Bos taurus Inhibin beta A chain (INHBA) [P07995]

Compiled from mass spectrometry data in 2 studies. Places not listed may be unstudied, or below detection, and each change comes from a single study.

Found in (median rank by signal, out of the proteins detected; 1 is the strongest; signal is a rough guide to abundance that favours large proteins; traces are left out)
cumulus cells | no. 1300 of 2100 (1 study)

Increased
TNFα/IL-6/sIL-6R cytokines vs untreated, in culture medium of knee articular cartilage explants from 1-2-week-old calves: 17x (n=3)
mechanical injury vs uninjured, in culture medium of knee articular cartilage explants from 1-2-week-old calves: 13x (n=3)
injury plus cytokines vs untreated, in culture medium of knee articular cartilage explants from 1-2-week-old calves: 74x (n=3)

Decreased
dexamethasone vs none, both after mechanical injury, in culture medium of knee articular cartilage explants from 1-2-week-old calves: 3.2x (n=3)
dexamethasone vs none, both with injury plus cytokines, in culture medium of knee articular cartilage explants from 1-2-week-old calves: 4.8x (n=3)